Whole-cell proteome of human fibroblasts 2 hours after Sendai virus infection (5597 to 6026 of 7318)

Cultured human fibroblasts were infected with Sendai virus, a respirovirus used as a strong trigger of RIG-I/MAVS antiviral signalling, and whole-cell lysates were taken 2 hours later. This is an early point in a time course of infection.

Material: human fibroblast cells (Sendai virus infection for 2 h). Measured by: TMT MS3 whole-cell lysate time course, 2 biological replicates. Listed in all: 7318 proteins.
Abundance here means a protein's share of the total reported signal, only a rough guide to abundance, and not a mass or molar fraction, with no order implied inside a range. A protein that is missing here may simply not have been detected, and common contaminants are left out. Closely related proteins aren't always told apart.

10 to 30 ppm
AAR2 (Protein AAR2 homolog); ABCB8 (Mitochondrial potassium channel ATP-binding subunit); ABHD11 (sn-1-specific diacylglycerol lipase ABHD11); ABRACL (Costars family protein ABRACL); ABT1 (Activator of basal transcription 1); ACACB (Acetyl-CoA carboxylase 2); ADARB1 (Double-stranded RNA-specific editase 1); ADNP2 (Activity-dependent neuroprotector homeobox protein 2); AGO1 (Protein argonaute-1); AHR (Aryl hydrocarbon receptor); ANKRD13D (Ankyrin repeat domain-containing protein 13D); ANKS1B (Ankyrin repeat and sterile alpha motif domain-containing protein 1B).
AP5S1 (AP-5 complex subunit sigma-1); APBA1 (Amyloid-beta A4 precursor protein-binding family A member 1); APOBEC3C (DNA dC->dU-editing enzyme APOBEC-3C); ARHGAP26 (Rho GTPase-activating protein 26); ARL15 (ADP-ribosylation factor-like protein 15); ARL6IP1 (ADP-ribosylation factor-like protein 6-interacting protein 1); ASB1 (Ankyrin repeat and SOCS box protein 1); ASF1A (Histone chaperone ASF1A); ATAD5 (ATPase family AAA domain-containing protein 5); ATF7 (Cyclic AMP-dependent transcription factor ATF-7); ATP5F1D (ATP synthase F(1) complex subunit delta, mitochondrial); ATP5IF1 (ATPase inhibitor, mitochondrial).
ATP6AP2 (Renin receptor); ATP6V1F (V-type proton ATPase subunit F); ATP8B2 (Phospholipid-transporting ATPase ID); AVL9 (Late secretory pathway protein AVL9 homolog); AXIN1 (Axin-1); B3GALT6 (Beta-1,3-galactosyltransferase 6); B4GAT1 (Beta-1,4-glucuronyltransferase 1); BIRC5 (Baculoviral IAP repeat-containing protein 5); BNC2 (Zinc finger protein basonuclin-2); BOLA3 (BolA-like protein 3); BRD1 (Bromodomain-containing protein 1); BTBD1 (BTB/POZ domain-containing protein 1).
BTBD2 (BTB/POZ domain-containing protein 2); C11orf98 (Uncharacterized protein C11orf98); C19orf25 (UPF0449 protein C19orf25); C19orf47 (Uncharacterized protein C19orf47); C1S (Complement C1s subcomponent); C4A (Complement C4-A); C8orf82 (UPF0598 protein C8orf82); CA8 (Carbonic anhydrase-related protein); CASP3 (Caspase-3); CCDC127 (Coiled-coil domain-containing protein 127); CCDC174 (Coiled-coil domain-containing protein 174); CCDC18 (Coiled-coil domain-containing protein 18).
CCDC32 (Coiled-coil domain-containing protein 32); CCDC90B (Coiled-coil domain-containing protein 90B, mitochondrial); CCN3 (CCN family member 3); CCND1 (G1/S-specific cyclin-D1); CCNL2 (Cyclin-L2); CDC37L1 (Hsp90 co-chaperone Cdc37-like 1); CDC42EP5 (Cdc42 effector protein 5); CDCA2 (Cell division cycle-associated protein 2); CDK14 (Cyclin-dependent kinase 14); CDKL5 (Cyclin-dependent kinase-like 5); CDKN1A (Cyclin-dependent kinase inhibitor 1); CENPC (Centromere protein C).
CENPQ (Centromere protein Q); CEP112 (Centrosomal protein of 112 kDa); CHUK (Inhibitor of nuclear factor kappa-B kinase subunit alpha); CHURC1 (Protein Churchill); CIAO3 (Cytosolic iron-sulfur assembly component 3); CINP (Cyclin-dependent kinase 2-interacting protein); CIR1 (Corepressor interacting with RBPJ 1); CLU (Clusterin); CNOT11 (CCR4-NOT transcription complex subunit 11); CNOT7 (CCR4-NOT transcription complex subunit 7); CNTRL (Centriolin); CNTROB (Centrobin).
COMMD6 (COMM domain-containing protein 6); COMP (Cartilage oligomeric matrix protein); COX7A2 (Cytochrome c oxidase subunit 7A2, mitochondrial); CREB3L1 (Cyclic AMP-responsive element-binding protein 3-like protein 1); CRIP2 (Cysteine-rich protein 2); CRTC3 (CREB-regulated transcription coactivator 3); CSRP3 (Cysteine and glycine-rich protein 3); CST3 (Cystatin-C); CTH (Cystathionine gamma-lyase); CUTC (Copper homeostasis protein cutC homolog); CYB5B (Cytochrome b5 type B); CYGB (Cytoglobin).
CYP27A1 (Sterol 26-hydroxylase, mitochondrial); DAAM2 (Disheveled-associated activator of morphogenesis 2); DCBLD2 (Discoidin, CUB and LCCL domain-containing protein 2); DDA1 (DET1- and DDB1-associated protein 1); DDX59 (Probable ATP-dependent RNA helicase DDX59); DDX60L (Probable ATP-dependent RNA helicase DDX60-like); DGUOK (Deoxyguanosine kinase, mitochondrial); DHDDS (Dehydrodolichyl diphosphate synthase complex subunit DHDDS); DNAJC14 (DnaJ homolog subfamily C member 14); DNAL1 (Dynein axonemal light chain 1); DPH1 (2-(3-amino-3-carboxypropyl)histidine synthase subunit 1); DTL (Denticleless protein homolog).
DUS2 (tRNA-dihydrouridine(20) synthase [NAD(P)+]-like); DVL3 (Segment polarity protein dishevelled homolog DVL-3); E2F3 (Transcription factor E2F3); E2F4 (Transcription factor E2F4); EDRF1 (Erythroid differentiation-related factor 1); ELF1 (ETS-related transcription factor Elf-1); ELF2 (ETS-related transcription factor Elf-2); ELOVL1 (Very long chain fatty acid elongase 1); ENPP2 (Autotaxin); EPB41L5 (Band 4.1-like protein 5); ERCC1 (DNA excision repair protein ERCC-1); ETS1 (Protein C-ets-1).
ETV6 (Transcription factor ETV6); EURL (Protein EURL homolog); EYA3 (Protein phosphatase EYA3); EZH2 (Histone-lysine N-methyltransferase EZH2); FAM20B (Glycosaminoglycan xylosylkinase); FAM20C (Extracellular serine/threonine protein kinase FAM20C); FAR2 (Fatty acyl-CoA reductase 2); FBXO45 (F-box/SPRY domain-containing protein 1); FICD (Protein adenylyltransferase FICD); FIS1 (Mitochondrial fission 1 protein); FITM2 (Acyl-coenzyme A diphosphatase FITM2); FKBP14 (Peptidyl-prolyl cis-trans isomerase FKBP14).
FKBPL (FK506-binding protein-like); FLAD1 (FAD synthase); FOSB (Protein FosB); FOXC1 (Forkhead box protein C1); FOXC2 (Forkhead box protein C2); FPGT (Fucose-1-phosphate guanylyltransferase); FRY (Protein furry homolog); FURIN (Furin); FZD8 (Frizzled-8); GAB2 (GRB2-associated-binding protein 2); GATAD1 (GATA zinc finger domain-containing protein 1); GDAP2 (Ganglioside-induced differentiation-associated protein 2).
GEMIN6 (Gem-associated protein 6); GEMIN8 (Gem-associated protein 8); GET4 (Golgi to ER traffic protein 4 homolog); GGA3 (ADP-ribosylation factor-binding protein GGA3); GGNBP2 (Gametogenetin-binding protein 2); GLTP (Glycolipid transfer protein); GM2A (Ganglioside GM2 activator); GMEB1 (Glucocorticoid modulatory element-binding protein 1); GMPR (GMP reductase 1); GNAI1 (Guanine nucleotide-binding protein G(i) subunit alpha-1); GNB2 (Guanine nucleotide-binding protein G(I)/G(S)/G(T) subunit beta-2); GORASP1 (Golgi reassembly-stacking protein 1).
GPR108 (Protein GPR108); GPR89A (Golgi pH regulator A); GPT2 (Alanine aminotransferase 2); GPX1 (Glutathione peroxidase 1); GRK6 (G protein-coupled receptor kinase 6); GSTZ1 (Maleylacetoacetate isomerase); GTSE1 (G2 and S phase-expressed protein 1); GYPC (Glycophorin-C); H2AC21 (Histone H2A type 2-B); HACL1 (2-hydroxyacyl-CoA lyase 1); HDAC3 (Histone deacetylase 3); HERPUD1 (Homocysteine-responsive endoplasmic reticulum-resident ubiquitin-like domain member 1 protein).
HSDL1 (Inactive hydroxysteroid dehydrogenase-like protein 1); HYCC1 (Hyccin); ID1 (DNA-binding protein inhibitor ID-1); IDUA (Alpha-L-iduronidase); IGFBP5 (Insulin-like growth factor-binding protein 5); IGSF8 (Immunoglobulin superfamily member 8); ING1 (Inhibitor of growth protein 1); ING3 (Inhibitor of growth protein 3); ING5 (Inhibitor of growth protein 5); ISCU (Iron-sulfur cluster assembly enzyme ISCU); ITFG2 (KICSTOR complex protein ITFG2); ITGA8 (Integrin alpha-8).
JADE2 (E3 ubiquitin-protein ligase Jade-2); JOSD2 (Josephin-2); KANSL1 (KAT8 regulatory NSL complex subunit 1); KCNMA1 (Calcium-activated potassium channel subunit alpha-1); KDM2B (Lysine-specific demethylase 2B); KHDC4 (KH homology domain-containing protein 4); KHNYN (Protein KHNYN); KIAA0513 (Uncharacterized protein KIAA0513); KIF18A (Kinesin-like protein KIF18A); KIF26B (Kinesin-like protein KIF26B); KIF3C (Kinesin-like protein KIF3C); KLHL20 (Kelch-like protein 20).
KLHL21 (Kelch-like protein 21); LAMP2 (Lysosome-associated membrane glycoprotein 2); LENG1 (Leukocyte receptor cluster member 1); LGALSL (Galectin-related protein); LHPP (Phospholysine phosphohistidine inorganic pyrophosphate phosphatase); LIN52 (Protein lin-52 homolog); LIPA (Lysosomal acid lipase/cholesteryl ester hydrolase); LPIN2 (Phosphatidate phosphatase LPIN2); LPXN (Leupaxin); LRIF1 (Ligand-dependent nuclear receptor-interacting factor 1); LRRC8D (Volume-regulated anion channel subunit LRRC8D); LRRC8E (Volume-regulated anion channel subunit LRRC8E).
LTO1 (Protein LTO1 homolog); LYRM7 (Complex III assembly factor LYRM7); LYST (Lysosomal-trafficking regulator); LZTR1 (Leucine-zipper-like transcriptional regulator 1); MACROD1 (ADP-ribose glycohydrolase MACROD1); MAFG (Transcription factor MafG); MAGI3 (Membrane-associated guanylate kinase, WW and PDZ domain-containing protein 3); MAIP1 (m-AAA protease-interacting protein 1, mitochondrial); MAML1 (Mastermind-like protein 1); MAP2 (Microtubule-associated protein 2); MARCHF5 (E3 ubiquitin-protein ligase MARCHF5); MAST2 (Microtubule-associated serine/threonine-protein kinase 2).
MATN2 (Matrilin-2); MAZ (Myc-associated zinc finger protein); MBOAT1 (Membrane-bound glycerophospholipid O-acyltransferase 1); MCCC1 (Methylcrotonoyl-CoA carboxylase subunit alpha, mitochondrial); MED19 (Mediator of RNA polymerase II transcription subunit 19); MED22 (Mediator of RNA polymerase II transcription subunit 22); MED8 (Mediator of RNA polymerase II transcription subunit 8); MELK (Maternal embryonic leucine zipper kinase); MEX3D (RNA-binding protein MEX3D); MFSD6 (Major facilitator superfamily domain-containing protein 6); MGAT5 (Alpha-1,6-mannosylglycoprotein 6-beta-N-acetylglucosaminyltransferase A); Mgu (Uroporphyrinogen-III synthase).
MICU3 (Calcium uptake protein 3, mitochondrial); MIS12 (Protein MIS12 homolog); MIS18BP1 (Mis18-binding protein 1); MLLT1 (Protein ENL); MRPL10 (Large ribosomal subunit protein uL10m); MRPL55 (Large ribosomal subunit protein mL55); MRPS18B (Small ribosomal subunit protein mS40); MRPS6 (Small ribosomal subunit protein bS6m); MSRB2 (Methionine-R-sulfoxide reductase B2, mitochondrial); MSX2 (Homeobox protein MSX-2); MTMR14 (Phosphatidylinositol-3,5-bisphosphate 3-phosphatase MTMR14); MTURN (Maturin).
MYH7B (Myosin-7B); MYO19 (Unconventional myosin-XIX); MZT2A (Mitotic-spindle organizing protein 2A); NAA38 (N-alpha-acetyltransferase 38, NatC auxiliary subunit); NACAD (NAC-alpha domain-containing protein 1); NAGPA (N-acetylglucosamine-1-phosphodiester alpha-N-acetylglucosaminidase); NBEAL1 (Neurobeachin-like protein 1); NBR1 (Next to BRCA1 gene 1 protein); NCKIPSD (NCK-interacting protein with SH3 domain); NCOA6 (Nuclear receptor coactivator 6); NDUFA12 (NADH dehydrogenase [ubiquinone] 1 alpha subcomplex subunit 12); NDUFA8 (NADH dehydrogenase [ubiquinone] 1 alpha subcomplex subunit 8).
NDUFAF4 (NADH dehydrogenase [ubiquinone] 1 alpha subcomplex assembly factor 4); NDUFB9 (NADH dehydrogenase [ubiquinone] 1 beta subcomplex subunit 9); NFIA (Nuclear factor 1 A-type); NFIX (Nuclear factor 1 X-type); NFX1 (Transcriptional repressor NF-X1); NFYC (Nuclear transcription factor Y subunit gamma); NKIRAS1 (NF-kappa-B inhibitor-interacting Ras-like protein 1); NOP10 (H/ACA ribonucleoprotein complex subunit 3); NOP9 (Nucleolar protein 9); NPAT (Protein NPAT); NQO2 (Ribosyldihydronicotinamide dehydrogenase [quinone]); NRIP3 (Nuclear receptor-interacting protein 3).
NRM (Nurim); NSMCE2 (E3 SUMO-protein ligase NSE2); NTM (Neurotrimin); NTMT1 (N-terminal Xaa-Pro-Lys N-methyltransferase 1); NUDT15 (Nucleotide triphosphate diphosphatase NUDT15); OBI1 (ORC ubiquitin ligase 1); PAIP2 (Polyadenylate-binding protein-interacting protein 2); PBX2 (Pre-B-cell leukemia transcription factor 2); PCLAF (PCNA-associated factor); PDE4B (3',5'-cyclic-AMP phosphodiesterase 4B); PDF (Peptide deformylase, mitochondrial); PDZD11 (PDZ domain-containing protein 11).
PFDN4 (Prefoldin subunit 4); PGAP4 (GPI-N-acetylgalactosamine transferase PGAP4); PHF21A (PHD finger protein 21A); PHLDA3 (Pleckstrin homology-like domain family A member 3); PHYKPL (5-phosphohydroxy-L-lysine phospho-lyase); PIAS2 (E3 SUMO-protein ligase PIAS2); PIAS3 (E3 SUMO-protein ligase PIAS3); PIGN (GPI ethanolamine phosphate transferase 1); PISD (Phosphatidylserine decarboxylase proenzyme, mitochondrial); PKP4 (Plakophilin-4); PLSCR3 (Phospholipid scramblase 3); PNMA1 (Paraneoplastic antigen Ma1).
PNPLA8 (Calcium-independent phospholipase A2-gamma); POLD4 (DNA polymerase delta subunit 4); POLE4 (DNA polymerase epsilon subunit 4); POLR2I (DNA-directed RNA polymerase II subunit RPB9); POLRMT (DNA-directed RNA polymerase, mitochondrial); PPP2R5B (Serine/threonine-protein phosphatase 2A 56 kDa regulatory subunit beta isoform); PPP3R2 (Calcineurin subunit B type 2); PRDM10 (PR domain zinc finger protein 10); PRG4 (Proteoglycan 4); PRORP (Mitochondrial ribonuclease P catalytic subunit); PRPF40B (Pre-mRNA-processing factor 40 homolog B); PSEN1 (Presenilin-1).
PSMG4 (Proteasome assembly chaperone 4); PTAR1 (Protein prenyltransferase alpha subunit repeat-containing protein 1); PTEN (Phosphatidylinositol 3,4,5-trisphosphate 3-phosphatase and dual-specificity protein phosphatase PTEN); PTK2B (Protein-tyrosine kinase 2-beta); PTTG1IP (Pituitary tumor-transforming gene 1 protein-interacting protein); R3HDM2 (R3H domain-containing protein 2); RAB3IL1 (Guanine nucleotide exchange factor for Rab-3A); RAB4A (Ras-related protein Rab-4A); RAD1 (Cell cycle checkpoint protein RAD1); RAD51 (DNA repair protein RAD51 homolog 1); RBMX2 (RNA-binding motif protein, X-linked 2); RERE (Arginine-glutamic acid dipeptide repeats protein).
RGMB (Repulsive guidance molecule B); RGS19 (Regulator of G-protein signaling 19); RMDN2 (Regulator of microtubule dynamics protein 2); RNASEH1 (Ribonuclease H1); RNF111 (E3 ubiquitin-protein ligase Arkadia); RNF115 (E3 ubiquitin-protein ligase RNF115); RNF126 (E3 ubiquitin-protein ligase RNF126); RNF149 (E3 ubiquitin-protein ligase RNF149); RNF34 (E3 ubiquitin-protein ligase RNF34); RNPC3 (RNA-binding region-containing protein 3); RNPS1 (RNA-binding protein with serine-rich domain 1); ROR1 (Inactive tyrosine-protein kinase transmembrane receptor ROR1).
RPL26 (Large ribosomal subunit protein uL24); RPS6KA6 (Ribosomal protein S6 kinase alpha-6); RSPRY1 (RING finger and SPRY domain-containing protein 1); SAMTOR (S-adenosylmethionine sensor upstream of mTORC1); SAP30L (Histone deacetylase complex subunit SAP30L); SARAF (Store-operated calcium entry-associated regulatory factor); SCD (Stearoyl-CoA desaturase); SCYL3 (Protein-associating with the carboxyl-terminal domain of ezrin); SEC14L2 (SEC14-like protein 2); SELENOS (Selenoprotein S); SENP8 (Sentrin-specific protease 8); SERPINB7 (Serpin B7).
SEZ6L2 (Seizure 6-like protein 2); SHQ1 (Protein SHQ1 homolog); SHROOM2 (Protein Shroom2); SIK3 (Serine/threonine-protein kinase SIK3); SIX5 (Homeobox protein SIX5); SLC16A2 (Monocarboxylate transporter 8); SLC27A3 (Long-chain fatty acid transport protein 3); SLC35G2 (Solute carrier family 35 member G2); SLC39A14 (Metal cation symporter ZIP14); SLC43A3 (Equilibrative nucleobase transporter 1); SLC6A6 (Sodium- and chloride-dependent taurine transporter); SLFN14 (Protein SLFN14).
SLX9 (Ribosome biogenesis protein SLX9 homolog); SMYD2 (N-lysine methyltransferase SMYD2); SNAP91 (Clathrin coat assembly protein AP180); SNRPC (U1 small nuclear ribonucleoprotein C); SNX21 (Sorting nexin-21); SNX30 (Sorting nexin-30); SOX6 (Transcription factor SOX-6); SPG11 (Spatacsin); SPG7 (Mitochondrial inner membrane m-AAA protease component paraplegin); SPOCK1 (Testican-1); SSU72 (RNA polymerase II subunit A C-terminal domain phosphatase SSU72); ST3GAL1 (CMP-N-acetylneuraminate-beta-galactosamide-alpha-2,3-sialyltransferase 1).
ST3GAL2 (CMP-N-acetylneuraminate-beta-galactosamide-alpha-2,3-sialyltransferase 2); STAT5B (Signal transducer and activator of transcription 5B); STK17A (Serine/threonine-protein kinase 17A); STOML1 (Stomatin-like protein 1); STRADA (STE20-related kinase adapter protein alpha); STX3 (Syntaxin-3); STXBP4 (Syntaxin-binding protein 4); SV2A (Synaptic vesicle glycoprotein 2A); TAF6L (TAF6-like RNA polymerase II p300/CBP-associated factor-associated factor 65 kDa subunit 6L); TAMM41 (Phosphatidate cytidylyltransferase, mitochondrial); TANGO2 (Transport and Golgi organization protein 2 homolog); TBC1D1 (TBC1 domain family member 1).
TBC1D7 (TBC1 domain family member 7); TBCEL (Tubulin-specific chaperone cofactor E-like protein); TECPR1 (Tectonin beta-propeller repeat-containing protein 1); TELO2 (Telomere length regulation protein TEL2 homolog); TENM3 (Teneurin-3); TERT (Telomerase reverse transcriptase); TEX30 (Testis-expressed protein 30); TFB2M (Dimethyladenosine transferase 2, mitochondrial); TGFB2 (Transforming growth factor beta-2 proprotein); TIMM17A (Mitochondrial import inner membrane translocase subunit Tim17-A); TLK2 (Serine/threonine-protein kinase tousled-like 2); TMED3 (Transmembrane emp24 domain-containing protein 3).
TMED4 (Transmembrane emp24 domain-containing protein 4); TMEM258 (Dolichyl-diphosphooligosaccharide--protein glycosyltransferase subunit TMEM258); TMEM260 (Protein O-mannosyl-transferase TMEM260); TMEM87B (Transmembrane protein 87B); TMTC1 (Protein O-mannosyl-transferase TMTC1); TNFRSF1A (Tumor necrosis factor receptor superfamily member 1A); TOM1L1 (TOM1-like protein 1); TP53I11 (Tumor protein p53-inducible protein 11); TRAF1 (TNF receptor-associated factor 1); TRAM1 (Translocating chain-associated membrane protein 1); TRAPPC2 (Trafficking protein particle complex subunit 2); TRAPPC4 (Trafficking protein particle complex subunit 4).
TRAPPC5 (Trafficking protein particle complex subunit 5); TRIM4 (E3 ubiquitin-protein ligase TRIM4); TRIM46 (Tripartite motif-containing protein 46); TRMU (Mitochondrial tRNA-specific 2-thiouridylase 1); TRPM7 (Transient receptor potential cation channel subfamily M member 7); TSTD2 (Thiosulfate sulfurtransferase/rhodanese-like domain-containing protein 2); TTI1 (TELO2-interacting protein 1 homolog); TTI2 (TELO2-interacting protein 2); TTN (Titin); TUBGCP5 (Gamma-tubulin complex component 5); TULP3 (Tubby-related protein 3); TXNL4B (Thioredoxin-like protein 4B).
TYW3 (tRNA wybutosine-synthesizing protein 3 homolog); UBAP1 (Ubiquitin-associated protein 1); UBE2D3 (Ubiquitin-conjugating enzyme E2 D3); UBXN6 (UBX domain-containing protein 6); ULBP2 (UL16-binding protein 2); UNC119B (Protein unc-119 homolog B); USP1 (Ubiquitin carboxyl-terminal hydrolase 1); VMA22 (Vacuolar ATPase assembly protein VMA22); VPS13B (Intermembrane lipid transfer protein VPS13B); VPS37B (Vacuolar protein sorting-associated protein 37B); VTI1A (Vesicle transport through interaction with t-SNAREs homolog 1A); WARS2 (Tryptophan--tRNA ligase, mitochondrial).
WBP4 (WW domain-binding protein 4); WDR74 (WD repeat-containing protein 74); WDR76 (WD repeat-containing protein 76); WDR81 (WD repeat-containing protein 81); WDR91 (WD repeat-containing protein 91); WEE1 (Wee1-like protein kinase); WLS (Protein wntless homolog); WWTR1 (WW domain-containing transcription regulator protein 1); XIAP (E3 ubiquitin-protein ligase XIAP); YIPF1 (Protein YIPF1); ZBTB14 (Zinc finger and BTB domain-containing protein 14); ZBTB33 (Transcriptional regulator Kaiso).
ZBTB8OS (Protein archease); ZCCHC3 (Zinc finger CCHC domain-containing protein 3); ZDHHC20 (Palmitoyltransferase ZDHHC20); ZFAND1 (AN1-type zinc finger protein 1); ZMIZ1 (Zinc finger MIZ domain-containing protein 1); ZNF24 (Zinc finger protein 24); ZNF362 (Zinc finger protein 362); ZNF451 (E3 SUMO-protein ligase ZNF451); ZNF532 (Zinc finger protein 532); ZNF592 (Zinc finger protein 592).